# Dab1 (Disabled homolog 1) in Mus musculus [P97318]

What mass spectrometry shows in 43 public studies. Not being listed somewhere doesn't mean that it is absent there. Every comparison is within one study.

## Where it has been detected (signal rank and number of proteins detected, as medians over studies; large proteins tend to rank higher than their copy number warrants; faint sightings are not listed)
- nucleus accumbens: no. 860 of 5400 (1 study)
- nucleus pulposus: no. 1600 of 4300 (1 study)
- cortex: no. 2100 of 6700 (1 study)
- small intestine epithelium: no. 1900 of 4200 (2 studies, 1500 to 2300)
- jejunum: no. 2900 of 6700 (2 studies, 2300 to 3500)
- intestine: no. 3200 of 7600 (3 studies, 2600 to 3300)
- midbrain: no. 2700 of 5100 (1 study)
- small intestine: no. 3600 of 6900 (1 study)
- hippocampus: no. 3500 of 6000 (11 studies, middle half 3000 to 4000)
- striatum: no. 4400 of 7200 (4 studies, 2500 to 5400)
- brain: no. 4600 of 7500 (9 studies, middle half 4200 to 5100)
- cerebral cortex: no. 4600 of 6900 (2 studies, 4400 to 4800)
- retina: no. 4800 of 7300 (3 studies, 4000 to 5000)
- thalamus: no. 5700 of 8800 (1 study)
- primary neurons: no. 6000 of 9200 (1 study)

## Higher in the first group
- dietary restriction vs ad libitum feeding [small intestinal crypts of young mice]: 1.5x (n=4)

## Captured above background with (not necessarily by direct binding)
- astrocyte TurboID pull-down vs tdTomato control pull-down, both PBS-injected [streptavidin pull-downs of biotinylated proteins from cortex of adult mice with astrocyte-specific AAV expression]: 2.5x (n=3)
- astrocyte TurboID pull-down vs tdTomato control pull-down, both LPS-injected [streptavidin pull-downs of biotinylated proteins from cortex of adult mice with astrocyte-specific AAV expression]: 3.9x (n=3)
- Anxa1-Cre APEX2 pull-down vs Cre-negative control, Lrrk2 G2019S vehicle [streptavidin pull-downs of APEX2-biotinylated proteins from the striatum of adult mice with Anxa1-Cre-targeted dopamine axons]: quantified only in G2019S vehicle (n=3)
- Anxa1-Cre APEX2 pull-down vs Cre-negative control, Lrrk2 G2019S vehicle [streptavidin pull-downs of APEX2-biotinylated proteins from the substantia nigra pars compacta of adult mice with Anxa1-Cre-targeted dopamine neurons]: quantified only in G2019S vehicle (n=3)

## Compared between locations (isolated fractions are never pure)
- cerebellum vs frontal cortex [Mus musculus]: 2x lower (n=8)
- dorsal spinal cord vs dorsal root ganglia [Mus musculus]: quantified only in Spinal cord (n=6)
- epithelial cell-enriched fraction vs whole jejunum tissue [Mus musculus]: 1.9x higher (n=9)

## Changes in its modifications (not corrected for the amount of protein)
- S432 phosphorylation (P97318): pilocarpine-induced status epilepticus vs mock treatment, both 4 h after, diazepam given to both [hippocampus of adult male C57BL/6N mice]: 1.4x lower (n=4)